# Proteome response of human HEK-293 cells to doxycycline-induced wild-type GFP-TDP-43

HEK-293 cells carrying a single doxycycline-inducible copy of GFP-tagged wild-type TDP-43 were induced for 48 hours and compared with the same line left uninduced. TDP-43 is a nuclear RNA-binding protein that regulates splicing, mRNA stability and its own expression. The aim is to see how a mild excess of functional TDP-43 reshapes the cellular proteome.

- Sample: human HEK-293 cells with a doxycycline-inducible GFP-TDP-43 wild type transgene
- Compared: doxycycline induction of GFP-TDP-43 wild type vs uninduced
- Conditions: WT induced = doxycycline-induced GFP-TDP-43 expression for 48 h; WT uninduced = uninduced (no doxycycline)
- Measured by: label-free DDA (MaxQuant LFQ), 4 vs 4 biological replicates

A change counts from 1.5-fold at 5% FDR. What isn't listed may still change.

Of 5226 proteins tested, 24 were higher and 86 lower in “WT induced” than in “WT uninduced”.

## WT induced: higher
- eGFP_TDP_43_WT | 5.2-fold
- GTSE1 | 2.4-fold
- SDSL | 1.8-fold
- GGPS1 | 1.7-fold
- CKAP2 | 1.7-fold
- NUSAP1 | 1.7-fold
- LZIC | 1.6-fold
- FSTL1 | 1.6-fold
- AIFM2 | 1.6-fold
- KIF20A | 1.6-fold
- PPCDC | 1.6-fold
- KPNA4 | 1.6-fold
- RBM33 | 1.6-fold
- TPX2 | 1.6-fold
- SNCA | 1.6-fold
- CDCA8 | 1.6-fold
- IFT27 | 1.6-fold
- RBIS | 1.6-fold
- ANLN | 1.5-fold
- UBXN8 | 1.5-fold
- FUS | 1.5-fold
- HEBP1 | 1.5-fold
- PRRC2B | 1.5-fold
- RB1 | 1.5-fold

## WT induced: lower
- VARS2 | 4.7-fold
- OGT | 4-fold
- KMT2D | 2.6-fold
- RNF114 | 2.5-fold
- IGF2R | 2.4-fold
- RNF181 | 2.3-fold
- CIZ1 | 2.3-fold
- JADE3 | 2.2-fold
- OGA | 2.2-fold
- DHRS1 | 2.1-fold
- ZNF711 | 2.1-fold
- ELP1 | 2.1-fold
- ATF7 | 2.1-fold
- PIK3C2A | 2-fold
- KDM2A | 2-fold
- SCAMP1 | 2-fold
- BUD23 | 1.9-fold
- POLA1 | 1.9-fold
- NUP88 | 1.9-fold
- NUP93 | 1.9-fold
- MTRR | 1.9-fold
- FAM169A | 1.9-fold
- NOC3L | 1.8-fold
- XRN1 | 1.8-fold
- HMGCS1 | 1.8-fold
- SLTM | 1.8-fold
- PPP1R9B | 1.8-fold
- NIFK | 1.8-fold
- ZFAND6 | 1.8-fold
- PCNT | 1.7-fold
- NUP188 | 1.7-fold
- ATAD5 | 1.7-fold
- NEMF | 1.7-fold
- ZNF330 | 1.7-fold
- HARS2 | 1.7-fold
- NSD2 | 1.7-fold
- UTP20 | 1.7-fold
- TFAP4 | 1.7-fold
- HERC2 | 1.7-fold
- SMAD5/SMAD1 | 1.7-fold
- KCTD3 | 1.7-fold
- TSNAX | 1.7-fold
- DIAPH3 | 1.6-fold
- RBM28 | 1.6-fold
- RBM4B | 1.6-fold
- FUBP3 | 1.6-fold
- RCL1 | 1.6-fold
- CCDC137 | 1.6-fold
- ESPL1 | 1.6-fold
- CMAS | 1.6-fold
- DDX52 | 1.6-fold
- NUP205 | 1.6-fold
- TRIM9 | 1.6-fold
- NUP210 | 1.6-fold
- RBM4 | 1.6-fold
- DDX54 | 1.6-fold
- CEP290 | 1.6-fold
- UTP3 | 1.6-fold
- STX18 | 1.6-fold
- NUMBL | 1.6-fold
- KNOP1 | 1.6-fold
- GLE1 | 1.6-fold
- PIGS | 1.6-fold
- DDX49 | 1.6-fold
- CLCC1 | 1.6-fold
- PHF3 | 1.6-fold
- ZBTB33 | 1.6-fold
- RPL7L1 | 1.6-fold
- LSS | 1.6-fold
- ACTR8 | 1.5-fold
- GGA2 | 1.5-fold
- ANKMY2 | 1.5-fold
- NSA2 | 1.5-fold
- HECTD1 | 1.5-fold
- BMS1 | 1.5-fold
- DDX10 | 1.5-fold
- PRIM2 | 1.5-fold
- CHD1L | 1.5-fold
- ITFG1 | 1.5-fold
- USP13 | 1.5-fold
- DCAF1 | 1.5-fold
- TTC27 | 1.5-fold
- WDR11 | 1.5-fold
- EXOSC9 | 1.5-fold
- PTPRG | 1.5-fold
- RFC1 | 1.5-fold

Several proteins of mitosis and cytokinesis rise modestly, including TPX2, NUSAP1, KIF20A, borealin (CDCA8) and anillin. Both enzymes that add and remove O-GlcNAc, OGT and OGA, go down, along with a range of nuclear and nucleolar proteins. Lines carrying non-functional TDP-43 mutants that received the same doxycycline show little of this pattern, so doxycycline itself is unlikely to explain it.